== Oryza sativa PHT1-8 (Probable inorganic phosphate transporter 1-8) ==

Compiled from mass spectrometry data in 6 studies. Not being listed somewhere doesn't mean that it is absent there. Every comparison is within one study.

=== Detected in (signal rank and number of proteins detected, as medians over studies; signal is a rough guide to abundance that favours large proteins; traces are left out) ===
- leaf (Oryza sativa with Magnaporthe oryzae); #350 of 2300 (1 study)
- leaf; #2500 of 6800 (4 studies, 920 to 4200)

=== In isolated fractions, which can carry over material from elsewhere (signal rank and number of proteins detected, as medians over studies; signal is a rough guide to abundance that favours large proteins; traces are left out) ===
- etiolated seedling, plasma membrane; #170 of 1500 (1 study)

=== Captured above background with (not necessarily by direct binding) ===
- pull-downs from native extracts of 2-week-old rice seedlings; pull-down from GPX1-overexpressing line vs wild type: 3.6x (n=3)